ldhA, D-lactate dehydrogenase in Clostridioides difficile

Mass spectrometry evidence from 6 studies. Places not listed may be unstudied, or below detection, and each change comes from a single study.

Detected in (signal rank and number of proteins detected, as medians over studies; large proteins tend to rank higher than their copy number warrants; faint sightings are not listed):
- cultured cells (Clostridioides difficile with Agathobacter rectalis): no. 11 of 1700 (1 study)
- cultured cells: no. 15 of 1600 (3 studies, 13 to 34)
- spores: no. 26 of 1100 (1 study)

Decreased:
- co-culture with Bifidobacterium longum (separated by transwell membrane, 10 h) vs monoculture — Clostridioides difficile ATCC 9689 cells grown in RCM medium in a transwell bottom chamber — 2.3-fold (n=4)
- spores vs vegetative cells — spores of Clostridioides difficile 630 vs vegetative cells of Clostridioides difficile 630 grown in culture — 2-fold (n=3)